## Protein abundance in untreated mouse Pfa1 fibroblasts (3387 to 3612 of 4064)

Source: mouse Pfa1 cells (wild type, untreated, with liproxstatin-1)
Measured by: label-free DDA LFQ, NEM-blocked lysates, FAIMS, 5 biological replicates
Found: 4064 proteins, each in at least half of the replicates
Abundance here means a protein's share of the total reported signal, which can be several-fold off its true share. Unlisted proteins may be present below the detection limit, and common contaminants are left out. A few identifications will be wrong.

gene	protein	amount (ppm)	found_in
Rab9a	Ras-related protein Rab-9A	12	3/5
Rps6kb1	Ribosomal protein S6 kinase beta-1	12	3/5
Irf3	Interferon regulatory factor 3	12	4/5
Smap1	Stromal membrane-associated protein 1	12	4/5
Atp7a	Copper-transporting ATPase 1	12	4/5
Tdp1	Tyrosyl-DNA phosphodiesterase 1	12	3/5
Bcat2	Branched-chain-amino-acid aminotransferase, mitochondrial	12	4/5
Gopc	Golgi-associated PDZ and coiled-coil motif-containing protein	12	5/5
Sh3bp4	SH3 domain-binding protein 4	12	3/5
Prcc	Papillary Renal Cell carcinoma (Translocation-associated)	12	3/5
Snx4	Sorting nexin-4	12	3/5
Haus3	HAUS augmin-like complex subunit 3	12	3/5
Abhd14b	Putative protein-lysine deacylase ABHD14B	12	3/5
Stom	Stomatin	12	3/5
Dctn6	Dynactin subunit 6	12	3/5
Bpnt2	Golgi-resident adenosine 3',5'-bisphosphate 3'-phosphatase	12	3/5
Thg1l	Probable tRNA(His) guanylyltransferase	12	4/5
Glg1	Golgi apparatus protein 1	12	4/5
Lgmn	Legumain	12	3/5
Morc3	MORC family CW-type zinc finger protein 3	12	5/5
Fryl	FRY like transcription coactivator	12	3/5
Ints5	Integrator complex subunit 5	12	4/5
Dpy19l1	Protein C-mannosyl-transferase DPY19L1	12	3/5
Spg21	Maspardin	12	3/5
Wapl	Wings apart-like protein homolog	12	3/5
Trmu	Mitochondrial tRNA-specific 2-thiouridylase 1	12	3/5
Inpp1	Inositol polyphosphate 1-phosphatase	12	3/5
Lars2	Probable leucine--tRNA ligase, mitochondrial	12	5/5
Rabepk	Rab9 effector protein with kelch motifs	12	3/5
Luzp1	Leucine zipper protein 1	12	4/5
Brat1	Integrator complex assembly factor BRAT1	12	3/5
Nudcd3	NudC domain-containing protein 3	12	3/5
Tjp2	Tight junction protein 2	12	3/5
Nuf2	Kinetochore protein Nuf2	12	4/5
Ccna2	Cyclin-A2	12	3/5
Exog	Nuclease EXOG, mitochondrial	12	3/5
Ppp4r3a	Serine/threonine-protein phosphatase 4 regulatory subunit 3A	12	3/5
Erf	ETS domain-containing transcription factor ERF	12	4/5
Sgo2a	Shugoshin 2A	12	3/5
Surf1	Surfeit locus protein 1	12	3/5
Tmed4	Transmembrane emp24 domain-containing protein 4	12	3/5
Arhgef18	Rho guanine nucleotide exchange factor 18	12	4/5
Lmbrd2	G-protein coupled receptor-associated protein LMBRD2	12	3/5
Lrch3	DISP complex protein LRCH3	12	5/5
Slc39a6	Zinc transporter ZIP6	11	3/5
Orc1	Origin recognition complex subunit 1	11	4/5
Setdb1	Histone-lysine N-methyltransferase SETDB1	11	4/5
Ezh2	Histone-lysine N-methyltransferase EZH2	11	3/5
Gmppb	Mannose-1-phosphate guanylyltransferase catalytic subunit beta	11	3/5
Svil	Supervillin	11	4/5
Dera	Deoxyribose-phosphate aldolase	11	4/5
Stard4	StAR-related lipid transfer protein 4	11	3/5
Atg7	Ubiquitin-like modifier-activating enzyme ATG7	11	3/5
Procr	Endothelial protein C receptor	11	3/5
Glrx	Glutaredoxin-1	11	4/5
Pcf11	Pre-mRNA cleavage complex 2 protein Pcf11	11	4/5
Ttc33	Tetratricopeptide repeat protein 33	11	3/5
Surf2	Surfeit locus protein 2	11	3/5
Clcc1	Chloride channel CLIC-like protein 1	11	4/5
Reps1	RalBP1-associated Eps domain-containing protein 1	11	3/5
Rlig1	RNA ligase 1	11	3/5
Spdl1	Protein Spindly	11	3/5
Iqcb1	IQ calmodulin-binding motif-containing protein 1	11	4/5
Dnajc21	DnaJ homolog subfamily C member 21	11	3/5
Ncor1	Nuclear receptor corepressor 1	11	3/5
Tcf20	Transcription factor 20	11	4/5
Ntan1	Protein N-terminal asparagine amidohydrolase	11	5/5
Tut4	Terminal uridylyltransferase 4	11	4/5
Map3k20	Mitogen-activated protein kinase kinase kinase 20	11	3/5
Vps37b	Vacuolar protein sorting-associated protein 37B	11	5/5
Aldh3a1	Aldehyde dehydrogenase, dimeric NADP-preferring	11	5/5
Uri1	Unconventional prefoldin RPB5 interactor	11	5/5
Focad	Focadhesin	11	4/5
Slc6a6	Sodium- and chloride-dependent taurine transporter	11	3/5
Cnpy3	Protein canopy homolog 3	11	3/5
Synrg	Synergin gamma	11	5/5
Ndufa11	NADH dehydrogenase [ubiquinone] 1 alpha subcomplex subunit 11	11	3/5
Vrk2	Serine/threonine-protein kinase VRK2	11	3/5
Ftsj1	tRNA (cytidine(32)/guanosine(34)-2'-O)-methyltransferase	11	4/5
Pip4p2	Type 2 phosphatidylinositol 4,5-bisphosphate 4-phosphatase	11	3/5
Kidins220	Kinase D-interacting substrate of 220 kDa	11	3/5
Nubp2	Cytosolic Fe-S cluster assembly factor NUBP2	11	3/5
Arl6ip6	ADP-ribosylation factor-like protein 6-interacting protein 6	11	4/5
Trim36	E3 ubiquitin-protein ligase Trim36	11	3/5
Ncs1	Neuronal calcium sensor 1	11	3/5
Ncdn	Neurochondrin	11	3/5
Tfb1m	Dimethyladenosine transferase 1, mitochondrial	11	4/5
Vps26c	Vacuolar protein sorting-associated protein 26C	11	3/5
Nat2	Arylamine N-acetyltransferase 2	11	4/5
Gigyf1	GRB10-interacting GYF protein 1	11	3/5
Triobp	TRIO and F-actin-binding protein	11	5/5
Hsdl2	Hydroxysteroid dehydrogenase-like protein 2	11	3/5
Rab3ip	Rab-3A-interacting protein	11	4/5
Cenpf	Centromere protein F	11	3/5
Tacc2	Transforming acidic coiled-coil-containing protein 2	11	3/5
Farp2	FERM, RhoGEF and pleckstrin domain protein 2	11	4/5
Hint2	Adenosine 5'-monophosphoramidase HINT2	11	4/5
Stn1	CST complex subunit STN1	11	3/5
Rbmx	RNA-binding motif protein, X chromosome	11	4/5
Pik3cb	Phosphatidylinositol 4,5-bisphosphate 3-kinase catalytic subunit beta isoform	11	3/5
Babam1	BRISC and BRCA1-A complex member 1	11	3/5
Dtnb	Dystrobrevin beta	11	3/5
Erlin1	Erlin-1	11	3/5
Cryzl1	Quinone oxidoreductase-like protein 1	11	3/5
Zng1	Zinc-regulated GTPase metalloprotein activator 1	11	4/5
Chek1	Serine/threonine-protein kinase Chk1	10	3/5
Gtf3c3	General transcription factor IIIC, polypeptide 3	10	3/5
Otud5	OTU domain-containing protein 5	10	3/5
Yy1	Transcriptional repressor protein YY1	10	3/5
Ncapd3	Condensin-2 complex subunit D3	10	3/5
Kif14	Kinesin-like protein KIF14	10	3/5
Rimoc1	RAB7A-interacting MON1-CCZ1 complex subunit 1	10	3/5
Fam3c	Protein FAM3C	10	4/5
Thap12	52 kDa repressor of the inhibitor of the protein kinase	10	3/5
Rabggta	Geranylgeranyl transferase type-2 subunit alpha	10	4/5
Arid1b	AT-rich interactive domain-containing protein 1B	10	4/5
Taok3	Serine/threonine-protein kinase TAO3	10	3/5
Fbxo7	F-box only protein 7	10	3/5
Shoc2	Leucine-rich repeat protein SHOC-2	10	4/5
Map2	Microtubule-associated protein 2	10	3/5
Brca1	Breast cancer type 1 susceptibility protein homolog	10	3/5
Casp8	Caspase-8	10	3/5
Nt5dc3	5'-nucleotidase domain-containing protein 3	10	4/5
Arih2	E3 ubiquitin-protein ligase ARIH2	10	3/5
E2f4	Transcription factor E2F4	10	3/5
Mrps28	Small ribosomal subunit protein bS1m	10	4/5
Faim	Fas apoptotic inhibitory molecule 1	10	3/5
Rb1cc1	RB1-inducible coiled-coil protein 1	10	4/5
Tmed7	Transmembrane emp24 domain-containing protein 7	10	3/5
Mcm3ap	Germinal-center associated nuclear protein	10	4/5
Ppp2r5a	Serine/threonine-protein phosphatase 2A 56 kDa regulatory subunit alpha isoform	10	4/5
Trim33	E3 ubiquitin-protein ligase TRIM33	10	3/5
Gpalpp1	GPALPP motifs-containing protein 1	10	3/5
Trps1	Zinc finger transcription factor Trps1	10	3/5
Orc2	Origin recognition complex subunit 2	10	3/5
Commd9	COMM domain-containing protein 9	10	3/5
Map6	Microtubule-associated protein 6	10	3/5
Ppp6r3	Serine/threonine-protein phosphatase 6 regulatory subunit 3	9.9	5/5
Osbpl3	Oxysterol-binding protein-related protein 3	9.9	4/5
Slc27a4	Long-chain fatty acid transport protein 4	9.9	3/5
Pum2	Pumilio homolog 2	9.9	3/5
Mdp1	Magnesium-dependent phosphatase 1	9.9	3/5
Dars2	Aspartate--tRNA ligase, mitochondrial	9.9	4/5
Krit1	Krev interaction trapped protein 1	9.9	3/5
Rpap1	RNA polymerase II-associated protein 1	9.9	3/5
Adgrl2	Adhesion G protein-coupled receptor L2	9.9	4/5
Cdan1	Codanin-1	9.9	4/5
Strbp	Spermatid perinuclear RNA-binding protein	9.9	3/5
Slc4a7	Sodium bicarbonate cotransporter 3	9.8	3/5
Mrpl17	Large ribosomal subunit protein bL17m	9.8	3/5
Rab31	Ras-related protein Rab-31	9.8	4/5
Abcd3	ATP-binding cassette sub-family D member 3	9.8	3/5
Zmym4	Zinc finger MYM-type protein 4	9.8	3/5
Chmp1a	Charged multivesicular body protein 1a	9.8	5/5
Gmpr2	GMP reductase 2	9.8	3/5
Naa11	N-alpha-acetyltransferase 11	9.8	3/5
Mios	GATOR2 complex protein MIOS	9.8	4/5
Gstm1	Glutathione S-transferase Mu 1	9.8	5/5
Dhrs1	Dehydrogenase/reductase SDR family member 1	9.8	4/5
Lpcat1	Lysophosphatidylcholine acyltransferase 1	9.8	3/5
Cdca8	Borealin	9.8	3/5
Smg9	Nonsense-mediated mRNA decay factor SMG9	9.7	3/5
Pmf1	Polyamine-modulated factor 1	9.7	4/5
Slc38a4	Sodium-coupled neutral amino acid transporter 4	9.7	3/5
Ak3	GTP:AMP phosphotransferase AK3, mitochondrial	9.7	3/5
Mettl3	N(6)-adenosine-methyltransferase catalytic subunit METTL3	9.7	3/5
Ptrh1	Probable peptidyl-tRNA hydrolase	9.6	3/5
Rab4a	Ras-related protein Rab-4A	9.6	3/5
Nanp	N-acylneuraminate-9-phosphatase	9.6	3/5
Tln2	Talin-2	9.6	3/5
Wdr37	WD repeat-containing protein 37	9.6	3/5
Vps36	Vacuolar protein-sorting-associated protein 36	9.6	3/5
Wdr18	WD repeat-containing protein 18	9.6	3/5
Myo6	Unconventional myosin-VI	9.6	3/5
Smyd2	N-lysine methyltransferase SMYD2	9.5	3/5
Cdr2l	Cerebellar degeneration-related protein 2-like	9.5	3/5
Micu1	Calcium uptake protein 1, mitochondrial	9.5	3/5
Araf	Serine/threonine-protein kinase A-Raf	9.5	3/5
Ddx28	Probable ATP-dependent RNA helicase DDX28	9.5	3/5
Prmt7	Protein arginine N-methyltransferase 7	9.5	4/5
Cc2d1b	Coiled-coil and C2 domain-containing protein 1B	9.5	4/5
Coprs	Coordinator of PRMT5 and differentiation stimulator	9.5	3/5
Ptk2	Focal adhesion kinase 1	9.4	3/5
Nck1	SH2/SH3 adapter protein Nck1	9.4	5/5
Nfyc	Nuclear transcription factor Y subunit gamma	9.4	3/5
Fcho2	F-BAR domain only protein 2	9.4	3/5
Brd3	Bromodomain-containing protein 3	9.4	3/5
Nsun5	28S rRNA (cytosine-C(5))-methyltransferase	9.4	4/5
Commd1	COMM domain-containing protein 1	9.4	3/5
Rab22a	Ras-related protein Rab-22A	9.3	3/5
Golga5	Golgin subfamily A member 5	9.3	4/5
Ghitm	Growth hormone-inducible transmembrane protein	9.3	4/5
Ndufs6	NADH dehydrogenase [ubiquinone] iron-sulfur protein 6, mitochondrial	9.3	3/5
Gtf3c1	General transcription factor 3C polypeptide 1	9.3	3/5
Epb41	Protein 4.1	9.2	4/5
Gypc	Glycophorin-C	9.2	4/5
Zfyve19	Abscission/NoCut checkpoint regulator	9.2	3/5
Rin1	Ras and Rab interactor 1	9.2	5/5
Fez2	Fasciculation and elongation protein zeta-2	9.2	4/5
Cog1	Conserved oligomeric Golgi complex subunit 1	9.2	4/5
Pvr	Poliovirus receptor	9.2	3/5
Ercc4	DNA repair endonuclease XPF	9.1	3/5
Yes1	Tyrosine-protein kinase Yes	9.1	4/5
Gpx1	Glutathione peroxidase 1	9.1	3/5
IntS13	Integrator complex subunit 13	9.1	3/5
Ints2	Integrator complex subunit 2	9.1	4/5
Qser1	Glutamine and serine-rich protein 1	9.1	3/5
Ptgis	Prostacyclin synthase	9.1	4/5
Med21	Mediator of RNA polymerase II transcription subunit 21	9.1	4/5
Tbx15	T-box transcription factor TBX15	9.1	4/5
Mettl26	Methyltransferase-like 26	9	3/5
Trip11	Thyroid hormone receptor interactor 11	9	4/5
Nadk2	NAD kinase 2, mitochondrial	9	4/5
Jund	Transcription factor JunD	9	3/5
Mxra8	Matrix remodeling-associated protein 8	9	3/5
Lxn	Latexin	9	3/5
Dnajc10	DnaJ homolog subfamily C member 10	9	4/5
Col6a2	Collagen alpha-2(VI) chain	9	3/5
Brox	BRO1 domain-containing protein BROX	9	3/5
Znf800	Zinc finger protein 800	9	3/5
Aars2	Alanine--tRNA ligase, mitochondrial	9	3/5
Ilkap	Integrin-linked kinase-associated serine/threonine phosphatase 2C	8.9	4/5
Khdc4	KH homology domain-containing protein 4	8.9	4/5
Mipep	Mitochondrial intermediate peptidase	8.9	4/5
Nol12	Nucleolar protein 12	8.9	3/5
Ppp3r1	Calcineurin subunit B type 1	8.9	3/5